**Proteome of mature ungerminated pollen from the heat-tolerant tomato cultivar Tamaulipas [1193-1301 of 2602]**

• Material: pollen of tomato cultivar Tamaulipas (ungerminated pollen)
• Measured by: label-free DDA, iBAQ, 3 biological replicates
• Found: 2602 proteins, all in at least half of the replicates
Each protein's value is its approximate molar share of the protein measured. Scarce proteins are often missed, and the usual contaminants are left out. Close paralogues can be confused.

| rank | gene or accession | protein name | organism | amount (ppm) |
| --- | --- | --- | --- | --- |
| 1193 | T459_01359 | Solyc01g091730.3.1 Peroxisomal membrane protein 11E (AHRD V3.3 *** A0A1U8GV12_CAPAN) | Capsicum annuum | 52 |
| 1194 | CQW23_26046 | Solyc05g013820.4.1 Proteasome subunit beta (AHRD V3.3 *** A0A2G2VMP0_CAPBA) | Capsicum baccatum | 52 |
| 1195 | CQW23_10960 | Solyc04g080080.3.1 Glycosyltransferase (AHRD V3.3 *** A0A2G2X173_CAPBA) | Capsicum baccatum | 52 |
| 1196 | LOC109014341 | Solyc06g053430.5.1 15 kDa selenoprotein-like (AHRD V3.11 *** tr | Juglans regia | 51 |
| 1197 | L195_g019556 | Solyc12g009060.2.1 Vacuolar sorting-associated protein 2-like (AHRD V3.3 *** A0A2K3N074_TRIPR) | Trifolium pratense | 51 |
| 1198 | Solyc07g056140.3.1ADP-glucosepyrophospho | Solyc07g056140.3.1 ADP-glucose pyrophosphorylase small subunit |  | 51 |
| 1199 | At5g14680 | Solyc12g062860.2.1 Adenine nucleotide alpha hydrolases-like superfamily protein (AHRD V3.3 *** Q9LYJ2_ARATH) | Arabidopsis thaliana | 51 |
| 1200 | At3g60150 | Solyc01g088350.5.1 NADH dehydrogenase ubiquinone 1 alpha subcomplex assembly factor-like protein (DUF498/DUF598) (AHRD V3.11 *** tr | Arabidopsis thaliana | 51 |
| 1201 | T459_15363 | Solyc05g054100.3.1 ER membrane protein complex subunit 3 (AHRD V3.3 *** A0A1U8F473_CAPAN) | Capsicum annuum | 51 |
| 1202 | T459_20593 | Solyc07g062610.4.1 Protein DJ-1-like protein B (AHRD V3.3 *** A0A2G2Z591_CAPAN) | Capsicum annuum | 51 |
| 1203 | CTI12_AA031290 | Solyc02g083860.3.1 2-oxoglutarate (2OG) and Fe(II)-dependent oxygenase superfamily protein (AHRD V3.3 *** A0A2U1QGX7_ARTAN) | Artemisia annua | 51 |
| 1204 | Solyc03g115490.1.1Complex.1 | Solyc03g115490.1.1 Complex.1 |  | 51 |
| 1205 | Solyc04g025260.3.1Endoplasmicreticulumme | Solyc04g025260.3.1 Endoplasmic reticulum metallopeptidase.1 |  | 51 |
| 1206 | At3g07810 | Solyc10g006050.3.1 RNA-binding (RRM/RBD/RNP motifs) family protein (AHRD V3.3 *** F4JFN7_ARATH) | Arabidopsis thaliana | 51 |
| 1207 | Solyc12g009960.2.1Eukaryotictranslationi | Solyc12g009960.2.1 Eukaryotic translation initiation factor isoform 4G.1 |  | 50 |
| 1208 | A0A2G3BXY8 | Solyc07g007510.4.1 Triphosphate tunel metalloenzyme 3 (AHRD V3.3 *** A0A2G3BXY8_CAPCH) |  | 50 |
| 1209 | Q4A1N1 | Solyc10g075107.1.1 Non-specific lipid-transfer protein (AHRD V3.3 *** Q4A1N1_SOLLC) | Solanum lycopersicum | 50 |
| 1210 | hsp88.1 | Solyc07g047790.3.1 Heat shock protein (AHRD V3.3 *** O23638_ARATH) | Arabidopsis thaliana | 50 |
| 1211 | T459_09466 | Solyc03g112070.4.1 D-3-phosphoglycerate dehydrogenase (AHRD V3.3 *** A0A1U8FY27_CAPAN) | Capsicum annuum | 50 |
| 1212 | A0A2I0WQV8 | Solyc01g097880.4.1 tRNA-specific adenosine deaminase, chloroplastic (AHRD V3.3 *** A0A2I0WQV8_9ASPA) | Dendrobium catenatum | 50 |
| 1213 | T459_10070 | Solyc03g111340.4.1 Ubiquitin-like modifier-activating enzyme 5 (AHRD V3.3 *** A0A1U8FY81_CAPAN) | Capsicum annuum | 50 |
| 1214 | Solyc02g081730.3.13beta-hydroxysteroid-d | Solyc02g081730.3.1 3beta-hydroxysteroid-dehydrogenase/decarboxylase isoform.1 |  | 50 |
| 1215 | Q6ST25 | Solyc10g084800.2.1 Oxysterol-binding protein (AHRD V3.3 *** Q6ST25_SOLTU) | Solanum lycopersicum | 50 |
| 1216 | Solyc09g018450.3.1Ubiquitinactivatingenz | Solyc09g018450.3.1 Ubiquitin activating enzyme .1 |  | 50 |
| 1217 | A8IK66 | Solyc01g006860.3.1 Co-chaperone, HscB-like protein (AHRD V3.3 *** A8IK66_CHLRE) | Chlamydomonas reinhardtii | 50 |
| 1218 | Solyc11g069040.3.1glyoxalase1 | Solyc11g069040.3.1 glyoxalase 1 |  | 49 |
| 1219 | MP_TR25904_c0_g1_i1_g.75606 | Solyc07g041970.5.1 Subtilisin-like protease (AHRD V3.11 *** tr | Noccaea caerulescens | 49 |
| 1220 | Solyc11g042430.2.1Proteinphosphatasemeth | Solyc11g042430.2.1 Protein phosphatase methylesterase.1 |  | 49 |
| 1221 | T459_12447 | Solyc12g007130.2.1 Protein LIKE COV 2 (AHRD V3.3 *** A0A2G2ZPX7_CAPAN) | Capsicum annuum | 49 |
| 1222 | T459_07136 | Solyc02g093920.3.1 COP9 signalosome complex subunit 3 (AHRD V3.11 *** tr | Capsicum annuum | 49 |
| 1223 | Solyc08g044410.1.1sacIhomologydomain-con | Solyc08g044410.1.1 sacI homology domain-containing protein / WW domain-containing protein (AHRD V3.3 *-* AT3G59770.3) |  | 49 |
| 1224 | BVC80_9075g70 | Solyc01g106080.4.1 Methylmalonate-semialdehyde dehydrogenase (AHRD V3.3 *** A0A200PUD7_9MAGN) | Macleaya cordata | 49 |
| 1225 | T459_04156 | Solyc10g045640.2.1 Transmembrane emp24 domain-containing protein p24delta5 (AHRD V3.3 *** A0A2G3A4C1_CAPAN) | Capsicum annuum | 49 |
| 1226 | A0A2G2VDD1 | Solyc11g012140.2.1 Isoleucine--tRNA ligase, cytoplasmic (AHRD V3.3 *** A0A2G2VDD1_CAPBA) | Capsicum baccatum | 49 |
| 1227 | At1g69510 | Solyc05g007800.4.1 cAMP-regulated phosphoprotein 19-related protein (AHRD V3.3 *-* Q9C787_ARATH) | Arabidopsis thaliana | 49 |
| 1228 | A0A2K3MPU1 | Solyc03g121860.1.1 Mitochondrial import inner membrane translocase subunit TIM23-like protein (AHRD V3.3 *** A0A2K3MPU1_TRIPR),Pfam:PF02466 | Trifolium pratense | 49 |
| 1229 | LOC109012563 | Solyc07g051850.3.1 aspartic proteinase-like (AHRD V3.3 *** A0A2I4H0Z7_9ROSI) | Juglans regia | 49 |
| 1230 | KFL_000100490 | Solyc07g006640.3.1 ADP-ribosylation factor (AHRD V3.3 *** A0A1Y1HIH3_KLENI) | Klebsormidium nitens | 48 |
| 1231 | CQW23_00893 | Solyc08g075390.4.1 Nudix hydrolase 3 (AHRD V3.3 *** A0A2G2XM34_CAPBA) | Capsicum baccatum | 48 |
| 1232 | BVC80_1835g788 | Solyc05g054490.3.1 3-oxo-5-alpha-steroid 4-dehydrogenase (AHRD V3.3 *** A0A200R6L0_9MAGN) | Macleaya cordata | 48 |
| 1233 | Solyc04g160240.1.1WDrepeatproteinChr1:26 |  |  | 48 |
| 1234 | Solyc03g096730.3.1pollen-specifickinasep | Solyc03g096730.3.1 pollen-specific kinase partner protein |  | 48 |
| 1235 | Solyc02g005350.3.1succinyl-CoAligasealph | Solyc02g005350.3.1 succinyl-CoA ligase alpha 2 subunit |  | 48 |
| 1236 | Solyc01g103370.3.1smallGTP-bindingprotei | Solyc01g103370.3.1 small GTP-binding protein B |  | 48 |
| 1237 | BVC80_8917g17 | Solyc12g099470.2.1 Elongation factor (AHRD V3.3 *** A0A200QRS9_9MAGN) | Macleaya cordata | 48 |
| 1238 | TanjilG_19199 | Solyc08g016170.3.1 3-oxoacyl-[acyl-carrier-protein] synthase (AHRD V3.3 *** A0A1J7GJV4_LUPAN) | Lupinus angustifolius | 48 |
| 1239 | CTI12_AA336210 | Solyc01g068160.4.1 Pyridoxal phosphate (PLP)-dependent transferases superfamily protein (AHRD V3.3 *** A0A2U1MVH0_ARTAN) | Artemisia annua | 48 |
| 1240 | BVC80_9069g3 | Solyc03g120270.4.1 Coatomer subunit beta (AHRD V3.3 *** A0A200PNW4_9MAGN) | Macleaya cordata | 48 |
| 1241 | BVC80_883g7 | Solyc10g078830.2.1 Phosducin (AHRD V3.3 *** A0A200RD62_9MAGN) | Macleaya cordata | 48 |
| 1242 | CTI12_AA581720 | Solyc01g006630.3.1 NAD(P)-binding Rossmann-fold superfamily protein (AHRD V3.3 *** A0A2U1KNW2_ARTAN) | Artemisia annua | 48 |
| 1243 | A0A1U8E6Y3 | Solyc01g108020.3.1 Thioredoxin M3, chloroplastic (AHRD V3.3 *** A0A1U8E6Y3_CAPAN) | Capsicum annuum | 48 |
| 1244 | CTI12_AA267010 | Solyc04g024590.3.1 NAD(P)-binding Rossmann-fold superfamily protein (AHRD V3.3 *** A0A2U1NGM8_ARTAN) | Artemisia annua | 47 |
| 1245 | BVC80_1665g61 | Solyc06g067960.3.1 Glutaredoxin (AHRD V3.3 *** A0A200RBL6_9MAGN) | Macleaya cordata | 47 |
| 1246 | A0A2G3DGA1 | Solyc01g009990.3.1 Peptidyl-prolyl cis-trans isomerase (AHRD V3.3 *** A0A2G3DGA1_CAPCH) |  | 47 |
| 1247 | Solyc08g078690.3.1Vesicle-associatedprot | Solyc08g078690.3.1 Vesicle-associated protein 1.1 |  | 47 |
| 1248 | A0A2G3C4I2 | Solyc06g007710.5.1 Mitochondrial import receptor subunit TOM40-1 (AHRD V3.11 *** tr |  | 47 |
| 1249 | T459_33196 | Solyc09g007540.3.1 Valine--tRNA ligase (AHRD V3.3 *** A0A2G2XZM1_CAPAN) | Capsicum annuum | 47 |
| 1250 | LOC108998620 | Solyc03g025780.3.1 O-glucosyltransferase rumi homolog (AHRD V3.3 *** A0A2I4FGK6_9ROSI) | Juglans regia | 47 |
| 1251 | At1g63380 | Solyc10g080890.2.1 NAD(P)-binding Rossmann-fold superfamily protein (AHRD V3.3 *** F4I227_ARATH) | Arabidopsis thaliana | 47 |
| 1252 | CQW23_18052 | Solyc12g014560.3.1 Cell division protein FtsZ (AHRD V3.3 *** A0A2G2WFK7_CAPBA) | Capsicum baccatum | 47 |
| 1253 | Solyc11g072430.3.1RNAligase(AHRDV3.3***A | Solyc11g072430.3.1 RNAligase (AHRD V3.3 *** AT1G07910.2) |  | 47 |
| 1254 | BVC80_1815g49 | Solyc04g054710.3.1 Aminotransferase (AHRD V3.3 *** A0A200QW13_9MAGN) | Macleaya cordata | 46 |
| 1255 | Solyc07g006150.3.1transmembraneprotein(D | Solyc07g006150.3.1 transmembrane protein (DUF788) (AHRD V3.3 *** AT2G23940.3) |  | 46 |
| 1256 | T459_05108 | Solyc02g090810.4.1 Calcium-binding protein CML19 (AHRD V3.3 *** A0A1U8FSU6_CAPAN) | Capsicum annuum | 46 |
| 1257 | CTI12_AA216910 | Solyc10g007760.5.1 Ribose-phosphate pyrophosphokinase (AHRD V3.11 *** tr | Artemisia annua | 46 |
| 1258 | T459_16220 | Solyc06g005910.5.1 Tubulin beta chain (AHRD V3.11 *** tr | Capsicum annuum | 46 |
| 1259 | T459_18413 | Solyc06g082580.4.1 Eukaryotic translation initiation factor 2 subunit beta (AHRD V3.3 *** A0A1U8H294_CAPAN) | Capsicum annuum | 46 |
| 1260 | BVC80_209g265 | Solyc12g008570.3.1 Arginine-tRNA ligase (AHRD V3.3 *** A0A200QDP6_9MAGN) | Macleaya cordata | 46 |
| 1261 | BVC80_1837g235 | Solyc06g072570.5.1 Ubiquitin-conjugating enzyme (AHRD V3.11 *** tr | Macleaya cordata | 46 |
| 1262 | LOC109012902 | Solyc02g014530.4.1 glycerophosphodiester phosphodiesterase GDPDL6-like (AHRD V3.3 *** A0A2I4H2H1_9ROSI) | Juglans regia | 46 |
| 1263 | Solyc09g091750.3.126Sproteasomenon-ATPas | Solyc09g091750.3.1 26S proteasome non-ATPase regulatory subunit.1 |  | 46 |
| 1264 | L195_g023405 | Solyc08g067810.3.1 Ctc-interacting domain 6 (AHRD V3.3 *** A0A2K3NAR3_TRIPR) | Trifolium pratense | 46 |
| 1265 | A0A2G3BHB1 | Solyc10g081060.2.1 Syntaxin (AHRD V3.3 *** A0A2G3BHB1_CAPCH) |  | 46 |
| 1266 | A0A2G3CHR0 | Solyc05g052920.5.1 Folylpolyglutamate synthase (AHRD V3.11 *** tr |  | 46 |
| 1267 | Q941H8 | Solyc02g088790.3.1 RNA-binding protein (AHRD V3.3 *-* Q941H8_SOLTU) | Solanum lycopersicum | 45 |
| 1268 | CTI12_AA593370 | Solyc01g108530.3.1 Alpha/beta-Hydrolases superfamily protein (AHRD V3.3 *** A0A2U1KK17_ARTAN) | Artemisia annua | 45 |
| 1269 | A0A2G3ATJ4 | Solyc10g006490.3.1 Trafficking protein particle complex subunit (AHRD V3.3 *** A0A2G3ATJ4_CAPCH) |  | 45 |
| 1270 | MA16_Dca021626 | Solyc03g095360.3.1 Quinone oxidoreductase-like protein (AHRD V3.3 *** A0A2I0WF16_9ASPA) | Dendrobium catenatum | 45 |
| 1271 | A0A2G3BW62 | Solyc01g111870.3.1 Serine/threonine-protein kinase ATR (AHRD V3.3 *** A0A2G3BW62_CAPCH) |  | 45 |
| 1272 | MPH_11682 | Solyc01g103380.5.1 Ras GTPase (AHRD V3.11 *** tr | Macrophomina phaseolina | 45 |
| 1273 | T459_12547 | Solyc10g017810.2.1 ATPase (AHRD V3.3 *** A0A1U8GE68_CAPAN) | Capsicum annuum | 45 |
| 1274 | BVC80_1835g454 | Solyc10g079270.3.1 Alpha carbonic anhydrase (AHRD V3.3 *** A0A200R5P3_9MAGN) | Macleaya cordata | 45 |
| 1275 | Solyc11g012270.2.1RhoGDP-dissociationinh | Solyc11g012270.2.1 Rho GDP-dissociation inhibitor.1 |  | 45 |
| 1276 | A0A1U8EIF2 | Solyc10g080760.2.1 Nudix hydrolase 16, mitochondrial (AHRD V3.3 *** A0A1U8EIF2_CAPAN) | Capsicum annuum | 45 |
| 1277 | BVC80_1579g9 | Solyc06g034020.3.1 Peptide methionine sulfoxide reductase MsrA (AHRD V3.3 *** A0A200QPG5_9MAGN) | Macleaya cordata | 45 |
| 1278 | F4ITS6 | Solyc01g098600.3.1 Transmembrane protein, putative (DUF1068) (AHRD V3.3 *** F4ITS6_ARATH) | Arabidopsis thaliana | 45 |
| 1279 | Solyc07g032250.4.1nucleophosmin(AHRDV3.3 | Solyc07g032250.4.1 nucleophosmin (AHRD V3.3 *** AT4G29520.1) |  | 45 |
| 1280 | TCM_038288 | Solyc06g074150.3.1 Leucine-rich repeat family protein (AHRD V3.3 *** A0A061GNA0_THECC) | Theobroma cacao | 44 |
| 1281 | LC_TR14231_c0_g1_i1_g.48925 | Solyc06g076980.4.1 O-glucosyltransferase rumi (AHRD V3.3 *** A0A1J3EAC8_NOCCA) | Noccaea caerulescens | 44 |
| 1282 | L195_g009223 | Solyc07g064510.3.1 RNA-binding protein (AHRD V3.3 *** A0A2K3PBB6_TRIPR) | Trifolium pratense | 44 |
| 1283 | Solyc01g090910.3.1Vesicle-associatedprot | Solyc01g090910.3.1 Vesicle-associated protein 1.1 |  | 44 |
| 1284 | LC_TR6831_c0_g1_i1_g.23123 | Solyc04g009190.3.1 UPF0664 stress-induced protein C29B12.11c (AHRD V3.3 *** A0A1J3EGS3_NOCCA) | Noccaea caerulescens | 44 |
| 1285 | CTI12_AA345960 | Solyc09g018340.2.1 ARM repeat superfamily protein (AHRD V3.3 *-* A0A2U1MSZ7_ARTAN) | Artemisia annua | 44 |
| 1286 | T459_14099 | Solyc11g033260.2.1 Pseudouridine-5-phosphate glycosidase (AHRD V3.3 *** A0A1U8FDI0_CAPAN) | Capsicum annuum | 44 |
| 1287 | Solyc10g005890.3.1DNAdamage-induciblepro | Solyc10g005890.3.1 DNA damage-inducible protein.1 |  | 44 |
| 1288 | A0A2G2ZDK5 | Solyc06g074430.4.1 60S acidic ribosomal protein P2 (AHRD V3.3 *** A0A2G2ZDK5_CAPAN),Pfam:PF00428 | Capsicum annuum | 44 |
| 1289 | Solyc08g041810.1.1hypotheticalprotein(AH | Solyc08g041810.1.1 hypothetical protein (AHRD V3.3 *-* AT5G35090.1) |  | 44 |
| 1290 | A0A2U1ML03 | Solyc01g094150.3.1 AAA-type ATPase family protein (AHRD V3.3 *** A0A2U1ML03_ARTAN) | Artemisia annua | 44 |
| 1291 | Solyc11g006350.1.1aspatatecarbamoyltrans | Solyc11g006350.1.1 aspatate carbamoyltransferase |  | 44 |
| 1292 | BVC80_1835g713 | Solyc09g005700.3.1 Diaminopimelate epimerase (AHRD V3.3 *** A0A200R6G6_9MAGN) | Macleaya cordata | 44 |
| 1293 | Solyc10g081120.3.1alpha-L-arabinofuranos | Solyc10g081120.3.1 alpha-L-arabinofuranosidase |  | 44 |
| 1294 | A0A2I0XGI5 | Solyc05g014560.3.1 3-oxoacyl-[acyl-carrier-protein] reductase, chloroplastic (AHRD V3.3 *** A0A2I0XGI5_9ASPA),Pfam:PF13561 | Dendrobium catenatum | 44 |
| 1295 | L195_g011922 | Solyc06g082500.3.1 Nucleotide/sugar transporter family protein (AHRD V3.3 *** A0A2K3PIW2_TRIPR) | Trifolium pratense | 44 |
| 1296 | CTI12_AA267370 | Solyc12g006500.1.1 Nucleotide-sugar transporter family protein (AHRD V3.3 *** A0A2U1NGQ1_ARTAN) | Artemisia annua | 43 |
| 1297 | A0A2I4GBM4 | Solyc12g019490.2.1 acyl-coenzyme A thioesterase 9, mitochondrial-like isoform X2 (AHRD V3.3 *** A0A2I4GBM4_9ROSI) | Juglans regia | 43 |
| 1298 | CQW23_33997 | Solyc04g014370.4.1 Very-long-chain (3R)-3-hydroxyacyl-CoA dehydratase (AHRD V3.3 *** A0A2G2V069_CAPBA) | Capsicum baccatum | 43 |
| 1299 | Solyc07g062560.3.1PollenallergenOlee.1 | Solyc07g062560.3.1 Pollen allergen Ole e.1 |  | 43 |
| 1300 | CQW23_18229 | Solyc10g007780.3.1 Transcription factor PAR2 (AHRD V3.3 *** A0A2G2WG50_CAPBA) | Capsicum baccatum | 43 |
| 1301 | BVC80_399g22 | Solyc06g005490.3.1 Triosephosphate isomerase (AHRD V3.3 *** A0A200R1E9_9MAGN) | Macleaya cordata | 43 |